== nrfA (Cytochrome c-552), Escherichia coli ==

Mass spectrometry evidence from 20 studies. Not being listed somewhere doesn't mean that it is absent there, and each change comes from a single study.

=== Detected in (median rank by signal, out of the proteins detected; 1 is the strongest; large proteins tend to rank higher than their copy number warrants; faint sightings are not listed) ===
• biofilm [rank 260 of 1800 (1 study)]
• cultured cells [rank 900 of 2000 (17 studies, middle half 640 to 1100)]

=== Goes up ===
• Escherichia coli MG1655 cells grown in LB | dnaKJ and lon deletion vs wild type | 1.5x (n=2)
• Escherichia coli ATCC 25922 grown to early stationary phase in Mueller-Hinton broth | nitroxoline-resistant mutant M7 vs wild type | 2.2x (n=4)
• Escherichia coli BW25113 cells grown anaerobically in LB with nitrate | mnmA deletion vs wild type | 1.8x (n=3)
• Escherichia coli BW25113 cells grown in Mueller Hinton broth, exponential phase | tolC ybjP double deletion vs wild type, exponential phase | quantified only in ΔtolC ΔybjP exponential (n=3)

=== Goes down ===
• Escherichia coli K-12 MG1655 cells grown in MOPS glucose minimal medium | fur deletion vs wild type, anaerobic growth | 610x (n=3)
• Escherichia coli K-12 MG1655 cells grown in MOPS glucose minimal medium | aerobic vs anaerobic growth, wild type | 130x (n=3)
• Escherichia coli K-12 cells growing in LB | 90 min outgrowth vs stationary phase (0 min) | 10x (n=2)
• Escherichia coli ATCC 25922 grown to early stationary phase in Mueller-Hinton broth | nitroxoline-resistant mutant M1 vs wild type | 1.6x (n=4)
• Escherichia coli BW25113 cells grown anaerobically in LB with nitrate | 2,2'-dipyridyl (iron chelation) vs no chelator, in tusA deletion | quantified only in ΔtusA (n=3)

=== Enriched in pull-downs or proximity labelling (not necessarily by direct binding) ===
• avidin pull-downs from Escherichia coli K12 cells | XP probe pull-down vs DMSO without probe | 57x (n=4)